# LRRC20, leucine rich repeat containing 20 in Sus scrofa

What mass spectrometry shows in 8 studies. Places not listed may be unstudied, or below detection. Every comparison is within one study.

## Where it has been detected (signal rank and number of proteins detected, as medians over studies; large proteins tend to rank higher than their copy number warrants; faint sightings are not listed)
fermented sausage (Sus scrofa with Lactococcus lactis)	no. 600 of 1900 (1 study)
longissimus dorsi muscle	no. 1000 of 5100 (1 study)
skeletal muscle	no. 810 of 3000 (1 study)
left ventricle	no. 2500 of 5000 (1 study)
right ventricle	no. 2700 of 5000 (1 study)
pancreas	no. 3200 of 6500 (2 studies, 1800 to 4600)
cerebral cortex	no. 3100 of 4600 (1 study)
pancreatic ductal organoids	no. 5400 of 8300 (1 study)

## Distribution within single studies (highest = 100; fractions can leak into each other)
left ventricle 100, right ventricle 75, left atrium 34, right atrium 26

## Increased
6 months vs 0 months old, large-body Lijiang pigs [longissimus dorsi muscle of large-body Lijiang pigs]: 7.3-fold (n=3)
6 months vs 0 months old, small-body Lijiang pigs [longissimus dorsi muscle of small-body Lijiang pigs]: 4.9-fold (n=3)

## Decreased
Duchenne muscular dystrophy model (DMD exon 52 deletion) vs wild type [skeletal muscle (tibialis cranialis) of 3.5-month-old pigs]: 3.1-fold (n=3)

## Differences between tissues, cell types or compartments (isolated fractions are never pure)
left atrium vs left ventricle [heart tissue biopsies of pigs]: 2.9-fold lower (n=3)
right atrium vs right ventricle [heart tissue biopsies of pigs]: 2.9-fold lower (n=3)